Zfp207 (Zinc finger protein 207) in Mus musculus

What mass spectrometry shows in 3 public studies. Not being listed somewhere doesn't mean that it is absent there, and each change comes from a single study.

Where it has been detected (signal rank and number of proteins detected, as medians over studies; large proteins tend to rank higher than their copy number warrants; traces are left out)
- Hepa 1-6 cells	rank 640 of 4500 (1 study)
- tendon	rank 1200 of 2300 (1 study)

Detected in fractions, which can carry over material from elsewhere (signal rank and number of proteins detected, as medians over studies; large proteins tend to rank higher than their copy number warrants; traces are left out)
- bone marrow neutrophils, neutrophil extracellular traps	rank 520 of 4600 (1 study)
- bone marrow neutrophils, neutrophil extracellular traps (Mus musculus with SFTS virus)	rank 600 of 4200 (1 study)